**Plasma proteome of human patients with fibrosing interstitial lung disease (rows 1–178 of 357)**

This is undepleted blood plasma from patients with fibrosing interstitial lung disease (ILD), a group of disorders in which scarring stiffens the lung tissue; patients without pulmonary hypertension and those with moderate or severe pulmonary hypertension are combined. Plasma was separated from cells and platelets by two centrifugation steps before digestion and analysis.

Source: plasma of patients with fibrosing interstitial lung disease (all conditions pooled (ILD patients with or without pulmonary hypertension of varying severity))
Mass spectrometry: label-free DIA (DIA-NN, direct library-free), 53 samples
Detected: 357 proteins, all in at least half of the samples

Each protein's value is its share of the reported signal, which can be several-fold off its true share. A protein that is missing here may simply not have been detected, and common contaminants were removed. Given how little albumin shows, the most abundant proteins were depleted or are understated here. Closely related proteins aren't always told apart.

Apolipoprotein A-I (APOA1) [P02647]: 110000 ppm; Immunoglobulin gamma-1 heavy chain (P0DOX5): 76000 ppm; Albumin (ALB) [P02768]: 70000 ppm; Immunoglobulin heavy constant alpha 1 (IGHA1) [P01876]: 65000 ppm; Serotransferrin (TF) [P02787]: 52000 ppm; Alpha-1-antitrypsin (SERPINA1) [P01009]: 51000 ppm; Hemopexin (HPX) [P02790]: 50000 ppm; Haptoglobin (HP) [P00738]: 41000 ppm; Immunoglobulin lambda constant 3 (IGLC3) [P0DOY3]: 38000 ppm; Immunoglobulin heavy constant gamma 3 (IGHG3) [P01860]: 29000 ppm; Fibrinogen beta chain (FGB) [P02675]: 27000 ppm; Fibrinogen gamma chain (FGG) [P02679]: 24000 ppm; Alpha-2-macroglobulin (A2M) [P01023]: 24000 ppm; Fibrinogen alpha chain (FGA) [P02671]: 21000 ppm; Apolipoprotein C-III (APOC3) [P02656]: 17000 ppm; Complement C3 (C3) [P01024]: 17000 ppm; Immunoglobulin heavy constant gamma 2 (IGHG2) [P01859]: 14000 ppm; Clusterin (CLU) [P10909]: 9900 ppm; Immunoglobulin kappa variable 3D-11 (IGKV3D-11/IGKV3-11) [A0A0A0MRZ8]: 9100 ppm; Hemoglobin subunit beta (HBB) [P68871]: 8800 ppm.
Immunoglobulin heavy constant mu (IGHM) [P01871]: 8600 ppm; Transthyretin (TTR) [P02766]: 8300 ppm; Apolipoprotein B-100 (APOB) [P04114]: 7600 ppm; Complement C4-B (C4B) [P0C0L5]: 7500 ppm; Alpha-2-HS-glycoprotein (AHSG) [P02765]: 7200 ppm; Plasma protease C1 inhibitor (SERPING1) [P05155]: 7200 ppm; Apolipoprotein A-IV (APOA4) [P06727]: 6600 ppm; Alpha-1-acid glycoprotein 1 (ORM1) [P02763]: 6300 ppm; Alpha-1-antichymotrypsin (SERPINA3) [P01011]: 6000 ppm; Hemoglobin subunit alpha (HBA1) [P69905]: 5900 ppm; Complement factor B (CFB) [P00751]: 5900 ppm; Immunoglobulin kappa light chain (P0DOX7): 5800 ppm; Vitronectin (VTN) [P04004]: 5600 ppm; Apolipoprotein C-II (APOC2) [P02655]: 5200 ppm; Inter-alpha-trypsin inhibitor heavy chain H1 (ITIH1) [P19827]: 5000 ppm; Fibronectin (FN1) [P02751]: 4700 ppm; Alpha-2-antiplasmin (SERPINF2) [P08697]: 4700 ppm; Kininogen-1 (KNG1) [P01042]: 4600 ppm; Immunoglobulin kappa constant (IGKC) [P01834]: 4400 ppm; Inter-alpha-trypsin inhibitor heavy chain H2 (ITIH2) [P19823]: 4000 ppm.
Prothrombin (F2) [P00734]: 3700 ppm; Angiotensinogen (AGT) [P01019]: 3600 ppm; Inter-alpha-trypsin inhibitor heavy chain H4 (ITIH4) [Q14624]: 3400 ppm; Apolipoprotein E (APOE) [P02649]: 3400 ppm; Leucine-rich alpha-2-glycoprotein (LRG1) [P02750]: 3200 ppm; Heparin cofactor 2 (SERPIND1) [P05546]: 3100 ppm; Antithrombin-III (SERPINC1) [P01008]: 3100 ppm; Complement factor H (CFH) [P08603]: 3000 ppm; Ceruloplasmin (CP) [P00450]: 3000 ppm; Complement component C9 (C9) [P02748]: 3000 ppm; Apolipoprotein C-I (APOC1) [P02654]: 2900 ppm; Immunoglobulin kappa variable 3D-20 (IGKV3D-20) [A0A0C4DH25]: 2900 ppm; Afamin (AFM) [P43652]: 2800 ppm; Plasminogen (PLG) [P00747]: 2400 ppm; Apolipoprotein A-II (APOA2) [P02652]: 2400 ppm; Beta-2-glycoprotein 1 (APOH) [P02749]: 2400 ppm; Alpha-1B-glycoprotein (A1BG) [P04217]: 2300 ppm; Immunoglobulin heavy variable 3-7 (IGHV3-7) [P01780]: 2200 ppm; Serum amyloid P-component (APCS) [P02743]: 2100 ppm; Immunoglobulin heavy constant gamma 4 (IGHG4) [P01861]: 2100 ppm.
Immunoglobulin kappa variable 2-28 (IGKV2-28/IGKV2D-28) [A0A075B6P5]: 2000 ppm; Lumican (LUM) [P51884]: 1700 ppm; Complement C5 (C5) [P01031]: 1700 ppm; Complement component C8 alpha chain (C8A) [P07357]: 1700 ppm; Immunoglobulin alpha-2 heavy chain (P0DOX2): 1600 ppm; Immunoglobulin heavy variable 3-49 (IGHV3-49) [A0A0A0MS15]: 1600 ppm; Complement C1s subcomponent (C1S) [P09871]: 1500 ppm; Complement C4-A (C4A) [P0C0L4]: 1500 ppm; Immunoglobulin J chain (JCHAIN) [P01591]: 1400 ppm; Carboxypeptidase N subunit 2 (CPN2) [P22792]: 1400 ppm; Vitamin D-binding protein (GC) [P02774]: 1400 ppm; Complement factor I (CFI) [P05156]: 1300 ppm; Serum paraoxonase/arylesterase 1 (PON1) [P27169]: 1300 ppm; Gelsolin (GSN) [P06396]: 1200 ppm; Pigment epithelium-derived factor (SERPINF1) [P36955]: 1100 ppm; Protein AMBP (AMBP) [P02760]: 1100 ppm; Inter-alpha-trypsin inhibitor heavy chain H3 (ITIH3) [Q06033]: 1100 ppm; Zinc-alpha-2-glycoprotein (AZGP1) [P25311]: 1000 ppm; Immunoglobulin epsilon heavy chain (P0DOX4): 1000 ppm; Alpha-1-acid glycoprotein 2 (ORM2) [P19652]: 990 ppm.
Complement C2 (C2) [P06681]: 930 ppm; Haptoglobin-related protein (HPR) [P00739]: 930 ppm; Complement component C6 (C6) [P13671]: 890 ppm; Serum amyloid A-4 protein (SAA4) [P35542]: 870 ppm; Immunoglobulin lambda-like polypeptide 5 (IGLL5) [B9A064]: 830 ppm; Kallistatin (SERPINA4) [P29622]: 830 ppm; Immunoglobulin kappa variable 4-1 (IGKV4-1) [P06312]: 820 ppm; Immunoglobulin delta heavy chain (P0DOX3): 810 ppm; Complement C1r subcomponent (C1R) [P00736]: 790 ppm; Galectin-3-binding protein (LGALS3BP) [Q08380]: 790 ppm; Complement component C7 (C7) [P10643]: 780 ppm; Fibulin-1 (FBLN1) [P23142]: 700 ppm; Selenoprotein P (SELENOP) [P49908]: 620 ppm; Apolipoprotein L1 (APOL1) [O14791]: 620 ppm; Complement C1q subcomponent subunit C (C1QC) [P02747]: 620 ppm; Hemoglobin subunit delta (HBD) [P02042]: 610 ppm; Immunoglobulin heavy variable 3-74 (IGHV3-74) [A0A0B4J1X5]: 590 ppm; Insulin-like growth factor-binding protein complex acid labile subunit (IGFALS) [P35858]: 590 ppm; Plasma kallikrein (KLKB1) [P03952]: 590 ppm; Corticosteroid-binding globulin (SERPINA6) [P08185]: 580 ppm.
Extracellular matrix protein 1 (ECM1) [Q16610]: 560 ppm; Immunoglobulin lambda variable 1-47 (IGLV1-47) [P01700]: 560 ppm; Immunoglobulin kappa variable 1-17 (IGKV1-17) [P01599]: 530 ppm; Apolipoprotein D (APOD) [P05090]: 530 ppm; Immunoglobulin lambda constant 7 (IGLC7) [A0M8Q6]: 510 ppm; Immunoglobulin kappa variable 2-30 (IGKV2-30) [P06310]: 500 ppm; Vitamin K-dependent protein S (PROS1) [P07225]: 500 ppm; von Willebrand factor (VWF) [P04275]: 490 ppm; Serum amyloid A-1 protein (SAA1) [P0DJI8]: 410 ppm; Complement component C8 gamma chain (C8G) [P07360]: 410 ppm; Histidine-rich glycoprotein (HRG) [P04196]: 410 ppm; Coagulation factor V (F5) [P12259]: 390 ppm; Lipopolysaccharide-binding protein (LBP) [P18428]: 370 ppm; Ficolin-3 (FCN3) [O75636]: 360 ppm; Immunoglobulin lambda-like polypeptide 1 (IGLL1) [P15814]: 350 ppm; Carboxypeptidase N catalytic chain (CPN1) [P15169]: 350 ppm; Carbohydrate sulfotransferase 9 (CHST9) [Q7L1S5]: 340 ppm; Dynein axonemal heavy chain 11 (DNAH11) [Q96DT5]: 320 ppm; Plasma serine protease inhibitor (SERPINA5) [P05154]: 300 ppm; Cholinesterase (BCHE) [P06276]: 290 ppm.
Coagulation factor XII (F12) [P00748]: 290 ppm; Phosphatidylinositol-glycan-specific phospholipase D (GPLD1) [P80108]: 290 ppm; Coagulation factor X (F10) [P00742]: 280 ppm; Probable non-functional immunoglobulin kappa variable 2D-24 (IGKV2D-24/IGKV2-24) [A0A075B6R9]: 280 ppm; Immunoglobulin lambda variable 3-10 (IGLV3-10) [A0A075B6K4]: 280 ppm; Tetranectin (CLEC3B) [P05452]: 280 ppm; Mannan-binding lectin serine protease 1 (MASP1) [P48740]: 270 ppm; Complement C1q subcomponent subunit B (C1QB) [P02746]: 270 ppm; Serum paraoxonase/lactonase 3 (PON3) [Q15166]: 270 ppm; Complement component C8 beta chain (C8B) [P07358]: 270 ppm; Probable non-functional immunoglobulin kappa variable 3-7 (IGKV3-7) [A0A075B6H7]: 260 ppm; C4b-binding protein alpha chain (C4BPA) [P04003]: 250 ppm; Thyroxine-binding globulin (SERPINA7) [P05543]: 250 ppm; Immunoglobulin heavy variable 3-15 (IGHV3-15) [A0A0B4J1V0]: 250 ppm; Immunoglobulin lambda variable 8-61 (IGLV8-61) [A0A075B6I0]: 240 ppm, detected in 52 of 53; Apolipoprotein(a) (LPA) [P08519]: 240 ppm, detected in 49 of 53; Complement C1r subcomponent-like protein (C1RL) [Q9NZP8]: 220 ppm; Sex hormone-binding globulin (SHBG) [P04278]: 220 ppm; Apolipoprotein M (APOM) [O95445]: 200 ppm; Immunoglobulin lambda variable 3-9 (IGLV3-9) [A0A075B6K5]: 200 ppm, detected in 52 of 53.
Actin, cytoplasmic 1 (ACTB/ACTG1) [P60709]: 190 ppm; Immunoglobulin lambda variable 3-21 (IGLV3-21) [P80748]: 190 ppm; Putative ATP-dependent DNA helicase DDX11-like protein 8 (DDX11L8/DDX12P/DDX11) [A8MPP1]: 190 ppm, detected in 49 of 53; Carbonic anhydrase 1 (CA1) [P00915]: 190 ppm; Immunoglobulin lambda variable 4-69 (IGLV4-69) [A0A075B6H9]: 190 ppm, detected in 51 of 53; Peroxiredoxin-2 (PRDX2) [P32119]: 190 ppm; Coagulation factor IX (F9) [P00740]: 180 ppm; Coagulation factor XIII A chain (F13A1) [P00488]: 180 ppm; Alpha-amylase 1B (AMY1B/AMY1C/AMY1A) [P0DTE7]: 180 ppm, detected in 44 of 53; Attractin (ATRN) [O75882]: 180 ppm; Coagulation factor XI (F11) [P03951]: 180 ppm; C-reactive protein (CRP) [P02741]: 170 ppm, detected in 49 of 53; Cartilage oligomeric matrix protein (COMP) [P49747]: 170 ppm; Immunoglobulin kappa variable 3D-15 (IGKV3D-15) [A0A087WSY6]: 170 ppm; Beta-Ala-His dipeptidase (CNDP1) [Q96KN2]: 170 ppm, detected in 52 of 53; Factor VII-activating protease (HABP2) [Q14520]: 170 ppm; Protein Z-dependent protease inhibitor (SERPINA10) [Q9UK55]: 170 ppm; Immunoglobulin heavy variable 2-26 (IGHV2-26) [A0A0B4J1V2]: 160 ppm; Hepatocyte growth factor activator serine protease (HGFAC) [Q04756]: 160 ppm; Immunoglobulin lambda variable 7-46 (IGLV7-46) [A0A075B6I9]: 160 ppm, detected in 52 of 53.
Sulfhydryl oxidase 1 (QSOX1) [O00391]: 160 ppm; Annexin A1 (ANXA1) [P04083]: 160 ppm; Immunoglobulin lambda variable 3-25 (IGLV3-25) [P01717]: 160 ppm; Phosphatidylcholine-sterol acyltransferase (LCAT) [P04180]: 150 ppm; Low affinity immunoglobulin gamma Fc region receptor III-A (FCGR3A) [P08637]: 150 ppm; Cystatin-C (CST3) [P01034]: 150 ppm; Pregnancy zone protein (PZP) [P20742]: 150 ppm, detected in 50 of 53; Adipocyte plasma membrane-associated protein (APMAP) [Q9HDC9]: 150 ppm; Monocyte differentiation antigen CD14 (CD14) [P08571]: 150 ppm; Transforming growth factor-beta-induced protein ig-h3 (TGFBI) [Q15582]: 140 ppm; Cadherin-5 (CDH5) [P33151]: 130 ppm; Apolipoprotein C-IV (APOC4) [P55056]: 130 ppm; Hepatocyte growth factor-like protein (MST1) [P26927]: 130 ppm, detected in 52 of 53; EGF-containing fibulin-like extracellular matrix protein 1 (EFEMP1) [Q12805]: 130 ppm; Carboxypeptidase B2 (CPB2) [Q96IY4]: 130 ppm; Immunoglobulin lambda variable 2-18 (IGLV2-18) [A0A075B6J9]: 120 ppm; Immunoglobulin heavy variable 3-72 (IGHV3-72) [A0A0B4J1Y9]: 120 ppm; Proteoglycan 4 (PRG4) [Q92954]: 120 ppm.

The top of the list is the familiar plasma core of apolipoproteins, albumin, immunoglobulins, transferrin, protease inhibitors such as alpha-1-antitrypsin and alpha-2-macroglobulin, and fibrinogen. Hemoglobin subunits appear among the more intense rows and likely come from mild hemolysis rather than lung disease. Acute-phase proteins such as haptoglobin, alpha-1-acid glycoprotein and leucine-rich alpha-2-glycoprotein are readily detected.